## clpX (ATP-dependent Clp protease ATP-binding subunit ClpX), Zymomonas mobilis [Q5NNY7]

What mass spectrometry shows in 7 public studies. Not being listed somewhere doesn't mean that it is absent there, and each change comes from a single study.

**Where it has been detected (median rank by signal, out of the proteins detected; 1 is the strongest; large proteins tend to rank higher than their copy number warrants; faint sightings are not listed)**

cultured cells; rank 140 of 1500 (7 studies, 140 to 170)

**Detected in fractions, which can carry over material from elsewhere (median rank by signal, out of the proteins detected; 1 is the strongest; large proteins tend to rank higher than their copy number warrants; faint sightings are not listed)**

cultured cells, culture medium; rank 180 of 1200 (1 study)

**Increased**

0.15 M isobutanol vs untreated minimal medium — Zymomonas mobilis ZM4 cultures grown anaerobically — 1.8× (n=4)

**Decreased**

sucrose-adapted growth vs glucose growth — extracellular fraction (culture supernatant) of Zymomonas mobilis ZM4 expressing Caulobacter crescentus glycosyl hydrolase GH3 — 1.8× (n=3)